**mlc-2, Myosin regulatory light chain 2 in Caenorhabditis elegans [P19626]**

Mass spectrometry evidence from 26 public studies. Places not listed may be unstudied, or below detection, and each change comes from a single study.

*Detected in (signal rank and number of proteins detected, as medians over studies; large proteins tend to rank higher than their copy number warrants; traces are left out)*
• adult worm	rank 23 of 2100 (1 study)
• young adult	rank 280 of 3000 (4 studies, 71 to 750)
• whole animal	rank 630 of 5000 (3 studies, 76 to 840)
• whole body	rank 560 of 3300 (8 studies, middle half 460 to 730)
• L4 larva	rank 430 of 1700 (1 study)
• whole organism	rank 670 of 4000 (4 studies, 140 to 1200)
• dauer larva	rank 850 of 3100 (1 study)
• larva	rank 1100 of 3300 (1 study)
• gravid adult	rank 1600 of 3400 (1 study)

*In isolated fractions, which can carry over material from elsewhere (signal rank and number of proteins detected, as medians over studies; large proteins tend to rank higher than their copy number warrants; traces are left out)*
• whole animal, polysomes	rank 120 of 2900 (1 study)
• whole-animal lysate, soluble fraction	rank 190 of 4000 (1 study)
• whole animal, insoluble fraction	rank 270 of 3900 (1 study)
• whole-animal lysate, insoluble fraction	rank 310 of 2700 (1 study)

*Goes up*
• daf-2(e1370) vs wild type, both at day 15 of adulthood [whole adult C. elegans worms]: 2.3x (n=4)

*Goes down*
• day 6 vs day 0, wild type [insoluble protein aggregates from Caenorhabditis elegans]: 3.2x (n=3)
• day 15 vs day 1 of adulthood, wild type [whole adult C. elegans worms]: 2.5x (n=4)

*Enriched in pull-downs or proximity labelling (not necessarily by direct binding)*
• Sip1 pull-down vs pre-immune serum control, at 20 °C [antiserum co-immunoprecipitations from lysate of mixed-stage Caenorhabditis elegans worms]: 4.8x (n=3)
• TurboID::PRG-1 pull-down vs TurboID::PIE-1 3'UTR control [TurboID proximity-labelling pull-downs from adult Caenorhabditis elegans]: 4.5x (n=3)

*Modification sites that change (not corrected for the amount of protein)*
• K136 ubiquitination (diGly remnant on lysine) (P19626): rpn-6 RNAi vs empty-vector RNAi [whole day-5 adult Caenorhabditis elegans worms]: 3x lower (n=3)